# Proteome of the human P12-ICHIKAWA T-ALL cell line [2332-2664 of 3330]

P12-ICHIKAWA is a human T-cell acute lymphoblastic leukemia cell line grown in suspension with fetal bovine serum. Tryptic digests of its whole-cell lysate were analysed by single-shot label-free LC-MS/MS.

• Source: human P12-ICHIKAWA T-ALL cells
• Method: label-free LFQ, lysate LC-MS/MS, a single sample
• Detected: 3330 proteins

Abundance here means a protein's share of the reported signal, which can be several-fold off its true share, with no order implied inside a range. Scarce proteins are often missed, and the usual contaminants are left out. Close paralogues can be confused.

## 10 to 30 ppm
• AAR2 (Protein AAR2 homolog)
• AARS2 (Alanine--tRNA ligase, mitochondrial)
• ABCF3 (ATP-binding cassette sub-family F member 3)
• ACBD7 (Acyl-CoA-binding domain-containing protein 7)
• ACSF2 (Medium-chain acyl-CoA ligase ACSF2, mitochondrial)
• ADPGK (ADP-dependent glucokinase)
• AGO2 (Protein argonaute-2)
• AKAP8L (A-kinase anchor protein 8-like)
• ALKBH5 (RNA demethylase ALKBH5)
• AP1S1 (AP-1 complex subunit sigma-1A)
• AP3S1 (AP-3 complex subunit sigma-1)
• APIP (Methylthioribulose-1-phosphate dehydratase)
• APOBEC3C (DNA dC->dU-editing enzyme APOBEC-3C)
• ARHGAP30/ARHGAP32/ARHGAP31 (Rho GTPase-activating protein 30)
• ARL3 (ADP-ribosylation factor-like protein 3)
• ARMC1 (Armadillo repeat-containing protein 1)
• ATP13A1 (Endoplasmic reticulum transmembrane helix translocase)
• ATP1A3 (Sodium/potassium-transporting ATPase subunit alpha-3)
• ATRX (Transcriptional regulator ATRX)
• ATXN2 (Ataxin-2)
• AURKB (Aurora kinase B)
• BCKDHB (2-oxoisovalerate dehydrogenase subunit beta, mitochondrial)
• BDH1 (D-beta-hydroxybutyrate dehydrogenase, mitochondrial)
• BDH2 (Dehydrogenase/reductase SDR family member 6)
• BIRC6/MIEF2 (Dual E2 ubiquitin-conjugating enzyme/E3 ubiquitin-protein ligase BIRC6)
• BMS1 (Ribosome biogenesis protein BMS1 homolog)
• BPTF (Nucleosome-remodeling factor subunit BPTF)
• BRD4 (Bromodomain-containing protein 4)
• BRK1 (Protein BRICK1)
• BTAF1 (TATA-binding protein-associated factor 172)
• CBL (E3 ubiquitin-protein ligase CBL)
• CCDC43 (Coiled-coil domain-containing protein 43)
• CCDC6 (Coiled-coil domain-containing protein 6)
• CCNA2 (Cyclin-A2)
• CCNK (Cyclin-K)
• CD1E (T-cell surface glycoprotein CD1e, membrane-associated)
• CD48 (CD48 antigen)
• CDC23 (Cell division cycle protein 23 homolog)
• CDC27 (Cell division cycle protein 27 homolog)
• CDC42SE2 (CDC42 small effector protein 2)
• CDC45 (Cell division control protein 45 homolog)
• CDCA8 (Borealin)
• CDK9 (Cyclin-dependent kinase 9)
• CEP41 (Centrosomal protein of 41 kDa)
• CEP55 (Centrosomal protein of 55 kDa)
• CERT1 (Ceramide transfer protein)
• CHD1 (Chromodomain-helicase-DNA-binding protein 1)
• CHEK1 (Serine/threonine-protein kinase Chk1)
• CHURC1 (Protein Churchill)
• CIAO2B (Cytosolic iron-sulfur assembly component 2B)
• CISD2 (CDGSH iron-sulfur domain-containing protein 2)
• CKAP2 (Cytoskeleton-associated protein 2)
• CLEC16A (Protein CLEC16A)
• CLPB (Mitochondrial disaggregase)
• CLPTM1 (Putative lipid scramblase CLPTM1)
• CNOT10 (CCR4-NOT transcription complex subunit 10)
• CNOT7 (CCR4-NOT transcription complex subunit 7)
• COA6 (Cytochrome c oxidase assembly factor 6 homolog)
• COIL (Coilin)
• CORO1B (Coronin-1B)
• CTDP1 (RNA polymerase II subunit A C-terminal domain phosphatase)
• CTSA (Lysosomal protective protein)
• CUL2 (Cullin-2)
• CUL4B (Cullin-4B)
• DAP3 (Small ribosomal subunit protein mS29)
• DARS2 (Aspartate--tRNA ligase, mitochondrial)
• DCTN3 (Dynactin subunit 3)
• DCUN1D5 (DCN1-like protein 5)
• DDX51 (ATP-dependent RNA helicase DDX51)
• DERA (Deoxyribose-phosphate aldolase)
• DERPC (Decreased expression in renal and prostate cancer protein)
• DIDO1 (Death-inducer obliterator 1)
• DIP2B/DIP2A (Disco-interacting protein 2 homolog B)
• DLGAP5 (Disks large-associated protein 5)
• DNAAF10 (Dynein axonemal assembly factor 10)
• DOCK9 (Dedicator of cytokinesis protein 9)
• DPP9 (Dipeptidyl peptidase 9)
• DTX3L (E3 ubiquitin-protein ligase DTX3L)
• EEFSEC (Selenocysteine-specific elongation factor)
• EFL1 (Elongation factor-like GTPase 1)
• EHMT2 (Histone-lysine N-methyltransferase EHMT2)
• ELMO2 (Engulfment and cell motility protein 2)
• ELOVL4 (Very long chain fatty acid elongase 4)
• ELP2 (Elongator complex protein 2)
• EP400 (E1A-binding protein p400)
• ERBIN/LRRC7 (Erbin)
• ERCC6L (DNA excision repair protein ERCC-6-like)
• ERLIN1 (Erlin-1)
• EXOC4 (Exocyst complex component 4)
• EXOSC9 (Exosome complex component RRP45)
• F11R (Junctional adhesion molecule A)
• FAM111B (Serine protease FAM111B)
• FANCD2 (Fanconi anemia group D2 protein)
• FHIP2A (FHF complex subunit HOOK interacting protein 2A)
• FKBP15 (FK506-binding protein 15)
• FN3KRP (Ketosamine-3-kinase)
• FOXK1 (Forkhead box protein K1)
• FRYL (Protein furry homolog-like)
• FXR2 (RNA-binding protein FXR2)
• GAS2 (Growth arrest-specific protein 2)
• GBF1 (Golgi-specific brefeldin A-resistance guanine nucleotide exchange factor 1)
• GBP1/GBP2 (Guanylate-binding protein 1)
• GEMIN4 (Gem-associated protein 4)
• GGH (Gamma-glutamyl hydrolase)
• GINS3 (DNA replication complex GINS protein PSF3)
• GIT2 (ARF GTPase-activating protein GIT2)
• GNL3L (Guanine nucleotide-binding protein-like 3-like protein)
• GNS (N-acetylglucosamine-6-sulfatase)
• GON7 (EKC/KEOPS complex subunit GON7)
• GPATCH8/ZNF804A/ZNF804B (G patch domain-containing protein 8)
• GTF2E1 (General transcription factor IIE subunit 1)
• HAGH (Hydroxyacylglutathione hydrolase, mitochondrial)
• HEXA (Beta-hexosaminidase subunit alpha)
• HIRIP3 (HIRA-interacting protein 3)
• HMCES (Abasic site processing protein HMCES)
• HPF1 (Histone PARylation factor 1)
• HSDL2 (Hydroxysteroid dehydrogenase-like protein 2)
• IDI1/IDI2 (Isopentenyl-diphosphate Delta-isomerase 1)
• IFT25 (Intraflagellar transport protein 25 homolog)
• IKZF2/IKZF4 (Zinc finger protein Helios)
• IL2RG (Cytokine receptor common subunit gamma)
• ILK (Scaffold protein ILK)
• INF2 (Inverted formin-2)
• INTS9 (Integrator complex subunit 9)
• IPO11 (Importin-11)
• IRF2BP1 (Interferon regulatory factor 2-binding protein 1)
• ISY1 (Pre-mRNA-splicing factor ISY1 homolog)
• ITCH/WWP1 (E3 ubiquitin-protein ligase Itchy homolog)
• IWS1 (Protein IWS1 homolog)
• KAT7 (Histone acetyltransferase KAT7)
• KAT8 (Histone acetyltransferase KAT8)
• KGD4 (Alpha-ketoglutarate dehydrogenase component 4)
• LARP7 (La-related protein 7)
• LARS2 (Leucine--tRNA ligase, mitochondrial)
• LIPA (Lysosomal acid lipase/cholesteryl ester hydrolase)
• LRWD1 (Leucine-rich repeat and WD repeat-containing protein 1)
• LSM1 (U6 snRNA-associated Sm-like protein LSm1)
• LSM14B (Protein LSM14 homolog B)
• LUC7L (Putative RNA-binding protein Luc7-like 1)
• MAD1L1 (Mitotic spindle assembly checkpoint protein MAD1)
• MAP7D1 (MAP7 domain-containing protein 1)
• MCCC1 (Methylcrotonoyl-CoA carboxylase subunit alpha, mitochondrial)
• MED15 (Mediator of RNA polymerase II transcription subunit 15)
• MED20 (Mediator of RNA polymerase II transcription subunit 20)
• MEPCE (7SK snRNA methylphosphate capping enzyme)
• METTL16 (RNA N(6)-adenosine-methyltransferase METTL16)
• MFGE8 (Lactadherin)
• MIS18A (Protein Mis18-alpha)
• MKRN2 (E3 ubiquitin-protein ligase makorin-2)
• MLH1 (DNA mismatch repair protein Mlh1)
• MOGS (Mannosyl-oligosaccharide glucosidase)
• MPI (Mannose-6-phosphate isomerase)
• MRFAP1 (MORF4 family-associated protein 1)
• MRI1 (Methylthioribose-1-phosphate isomerase)
• MRPL11 (Large ribosomal subunit protein uL11m)
• MRPL13 (Large ribosomal subunit protein uL13m)
• MRPL14 (Large ribosomal subunit protein uL14m)
• MRPL16 (Large ribosomal subunit protein uL16m)
• MRPL24 (Large ribosomal subunit protein uL24m)
• MRPL47 (Large ribosomal subunit protein uL29m)
• MRPL49 (Large ribosomal subunit protein mL49)
• MRPS17 (Small ribosomal subunit protein uS17m)
• MRPS18B (Small ribosomal subunit protein mS40)
• MRPS2 (Small ribosomal subunit protein uS2m)
• MRPS23 (Small ribosomal subunit protein mS23)
• MRPS25 (Small ribosomal subunit protein mS25)
• MRPS35 (Small ribosomal subunit protein mS35)
• MRPS5 (Small ribosomal subunit protein uS5m)
• MSH3 (DNA mismatch repair protein Msh3)
• MTCL1/MTCL3 (Microtubule cross-linking factor 1)
• MTX2 (Metaxin-2)
• MYD88 (Myeloid differentiation primary response protein MyD88)
• MYO9B (Unconventional myosin-IXb)
• NACC1 (Nucleus accumbens-associated protein 1)
• NCOR1 (Nuclear receptor corepressor 1)
• NDUFA12 (NADH dehydrogenase [ubiquinone] 1 alpha subcomplex subunit 12)
• NDUFA2 (NADH dehydrogenase [ubiquinone] 1 alpha subcomplex subunit 2)
• NDUFA7 (NADH dehydrogenase [ubiquinone] 1 alpha subcomplex subunit 7)
• NDUFB1 (NADH dehydrogenase [ubiquinone] 1 beta subcomplex subunit 1)
• NDUFB11 (NADH dehydrogenase [ubiquinone] 1 beta subcomplex subunit 11, mitochondrial)
• NDUFV3 (NADH dehydrogenase [ubiquinone] flavoprotein 3, mitochondrial)
• NENF (Neudesin)
• NGDN (Neuroguidin)
• NGLY1 (Peptide-N(4)-(N-acetyl-beta-glucosaminyl)asparagine amidase)
• NIPBL (Nipped-B-like protein)
• NOP53 (Ribosome biogenesis protein NOP53)
• NPTN (Neuroplastin)
• NR3C1 (Glucocorticoid receptor)
• NRBP1 (Nuclear receptor-binding protein)
• NUBP2 (Cytosolic Fe-S cluster assembly factor NUBP2)
• NUDT16L1 (Tudor-interacting repair regulator protein)
• NUDT4 (Diphosphoinositol polyphosphate phosphohydrolase 2)
• OARD1 (ADP-ribose glycohydrolase OARD1)
• OSBPL9 (Oxysterol-binding protein-related protein 9)
• P3H1 (Prolyl 3-hydroxylase 1)
• PALS2 (Protein PALS2)
• PANK4 (4'-phosphopantetheine phosphatase)
• PCYT1A/PCYT1B (Choline-phosphate cytidylyltransferase A)
• PDCD2L (Programmed cell death protein 2-like)
• PDE7A (High affinity 3',5'-cyclic-AMP phosphodiesterase 7A)
• PDPR (Pyruvate dehydrogenase phosphatase regulatory subunit, mitochondrial)
• PDXDC1/PDXDC2P (Pyridoxal-dependent decarboxylase domain-containing protein 1)
• PEF1 (Peflin)
• PEG10 (Retrotransposon-derived protein PEG10)
• PELO (Protein pelota homolog)
• PEX19 (Peroxisomal biogenesis factor 19)
• PEX5 (Peroxisomal targeting signal 1 receptor)
• PHC2 (Polyhomeotic-like protein 2)
• PHF3 (PHD finger protein 3)
• PICALM/SNAP91 (Phosphatidylinositol-binding clathrin assembly protein)
• PIGT (GPI-anchor transamidase component PIGT)
• PIK3R4 (Phosphoinositide 3-kinase regulatory subunit 4)
• PIN4 (Peptidyl-prolyl cis-trans isomerase NIMA-interacting 4)
• PIP4K2A (Phosphatidylinositol 5-phosphate 4-kinase type-2 alpha)
• PNO1 (RNA-binding protein PNO1)
• POLA2 (DNA polymerase alpha subunit B)
• POLR1F (DNA-directed RNA polymerase I subunit RPA43)
• POLR1G (DNA-directed RNA polymerase I subunit RPA34)
• POU2F1/POU2F2/POU2F3 (POU domain, class 2, transcription factor 1)
• PPHLN1 (Periphilin-1)
• PPP1R10 (Serine/threonine-protein phosphatase 1 regulatory subunit 10)
• PPP1R18 (Phostensin)
• PPP1R2/PPP1R2B (Protein phosphatase inhibitor 2)
• PPWD1 (Peptidylprolyl isomerase domain and WD repeat-containing protein 1)
• PRKAA1 (5'-AMP-activated protein kinase catalytic subunit alpha-1)
• PSPH (Phosphoserine phosphatase)
• PTBP2 (Polypyrimidine tract-binding protein 2)
• PTDSS1 (Phosphatidylserine synthase 1)
• PTGES2 (Prostaglandin E synthase 2)
• Q6ZSR9 (Uncharacterized protein FLJ45252)
• QTRT1 (Queuine tRNA-ribosyltransferase catalytic subunit 1)
• RAB18 (Ras-related protein Rab-18)
• RAB1A (Ras-related protein Rab-1A)
• RAB5A (Ras-related protein Rab-5A)
• RACGAP1 (Rac GTPase-activating protein 1)
• RBBP6 (E3 ubiquitin-protein ligase RBBP6)
• RBM17 (Splicing factor 45)
• RBM33 (RNA-binding protein 33)
• RBM42 (RNA-binding protein 42)
• RBM6 (RNA-binding protein 6)
• RBMX2 (RNA-binding motif protein, X-linked 2)
• RHEB (GTP-binding protein Rheb)
• RIOK1 (Serine/threonine-protein kinase RIO1)
• RIPK1 (Receptor-interacting serine/threonine-protein kinase 1)
• RMND5A (E3 ubiquitin-protein transferase RMND5A)
• RPP30 (Ribonuclease P protein subunit p30)
• RPS27L (Ribosomal protein eS27-like)
• RRP15 (RRP15-like protein)
• RSRC2 (Arginine/serine-rich coiled-coil protein 2)
• SAAL1 (Protein SAAL1)
• SCAF11 (Protein SCAF11)
• SCD (Stearoyl-CoA desaturase)
• SCLY (Selenocysteine lyase)
• SCRIB (Protein scribble homolog)
• SCYL2 (SCY1-like protein 2)
• SDAD1 (Protein SDA1 homolog)
• SDCBP (Syntenin-1)
• SDF2 (Stromal cell-derived factor 2)
• SDF4 (45 kDa calcium-binding protein)
• SEC24A (Protein transport protein Sec24A)
• SEC24B (Protein transport protein Sec24B)
• SH3GLB1 (Endophilin-B1)
• SIGMAR1 (Sigma non-opioid intracellular receptor 1)
• SLC25A1 (Tricarboxylate transport protein, mitochondrial)
• SLC25A20 (Mitochondrial carnitine/acylcarnitine carrier protein)
• SLC43A3 (Equilibrative nucleobase transporter 1)
• SMPD4 (Sphingomyelin phosphodiesterase 4)
• SMYD3 (Histone-lysine N-methyltransferase SMYD3)
• SNIP1 (Smad nuclear-interacting protein 1)
• SNRNP27 (U4/U6.U5 small nuclear ribonucleoprotein 27 kDa protein)
• SNX12 (Sorting nexin-12)
• SPAG7 (Sperm-associated antigen 7)
• SPC25 (Kinetochore protein Spc25)
• SPTLC1 (Serine palmitoyltransferase 1)
• SQSTM1 (Sequestosome-1)
• SRA1 (Steroid receptor RNA activator 1)
• SSNA1 (Microtubule nucleation factor SSNA1)
• SSU72 (RNA polymerase II subunit A C-terminal domain phosphatase SSU72)
• STK10 (Serine/threonine-protein kinase 10)
• STUB1 (E3 ubiquitin-protein ligase CHIP)
• STXBP1 (Syntaxin-binding protein 1)
• SVIP (Small VCP/p97-interacting protein)
• TAF4/TAF4B (Transcription initiation factor TFIID subunit 4)
• TBC1D10C (Carabin)
• TBC1D15 (TBC1 domain family member 15)
• TBL2 (Transducin beta-like protein 2)
• TCF12/TCF4 (Transcription factor 12)
• TCF25 (Ribosome quality control complex subunit TCF25)
• TEX10 (Testis-expressed protein 10)
• TFCP2 (Alpha-globin transcription factor CP2)
• TFIP11 (Tuftelin-interacting protein 11)
• THAP11 (THAP domain-containing protein 11)
• THEMIS (Protein THEMIS)
• THUMPD3 (tRNA (guanine(6)-N(2))-methyltransferase THUMP3)
• TMA7 (Translation machinery-associated protein 7)
• TMEM205 (Transmembrane protein 205)
• TMEM43 (Transmembrane protein 43)
• TMX3 (Protein disulfide-isomerase TMX3)
• TOE1 (Target of EGR1 protein 1)
• TOX/TOX2/TOX3 (Thymocyte selection-associated high mobility group box protein TOX)
• TPP1 (Tripeptidyl-peptidase 1)
• TPRKB (EKC/KEOPS complex subunit TPRKB)
• TRAF3IP3 (TRAF3-interacting JNK-activating modulator)
• TRIP6 (Thyroid receptor-interacting protein 6)
• TTC27 (Tetratricopeptide repeat protein 27)
• TTC9C (Tetratricopeptide repeat protein 9C)
• TUBGCP2 (Gamma-tubulin complex component 2)
• TXLNG (Gamma-taxilin)
• TXN2 (Thioredoxin, mitochondrial)
• TXNDC9 (Thioredoxin domain-containing protein 9)
• UBP1 (Upstream-binding protein 1)
• UBXN4 (UBX domain-containing protein 4)
• UPF2 (Regulator of nonsense transcripts 2)
• UQCC1 (Ubiquinol-cytochrome c reductase complex assembly factor 1)
• UQCR10 (Cytochrome b-c1 complex subunit 9)
• USP22/USP27X/USP51 (Ubiquitin carboxyl-terminal hydrolase 22)
• USP4 (Ubiquitin carboxyl-terminal hydrolase 4)
• USP48 (Ubiquitin carboxyl-terminal hydrolase 48)
• UTP6 (U3 small nucleolar RNA-associated protein 6 homolog)
• VAC14 (Protein VAC14 homolog)
• VIRMA (Protein virilizer homolog)
• VRK3 (Serine/threonine-protein kinase VRK3)
• WDR26 (WD repeat-containing protein 26)
• WDR46 (WD repeat-containing protein 46)
• WDR6 (tRNA (34-2'-O)-methyltransferase regulator WDR6)
• WDR76 (WD repeat-containing protein 76)
• WNK1/WNK4 (Serine/threonine-protein kinase WNK1)
• XRCC4 (DNA repair protein XRCC4)
• YJU2 (Splicing factor YJU2)
• YTHDF1 (YTH domain-containing family protein 1)
• ZC3H8 (Zinc finger CCCH domain-containing protein 8)
• ZGPAT (Zinc finger CCCH-type with G patch domain-containing protein)
• ZNF638 (Zinc finger protein 638)